Kprp (Keratinocyte proline-rich protein) in Mus musculus [B2RUR4]

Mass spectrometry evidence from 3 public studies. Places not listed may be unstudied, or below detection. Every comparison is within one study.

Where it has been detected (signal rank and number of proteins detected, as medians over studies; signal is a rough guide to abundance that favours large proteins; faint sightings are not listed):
- tear fluid  #72 of 1100 (1 study)
- saliva  #220 of 2700 (1 study)
- forepaw  #1100 of 3500 (1 study)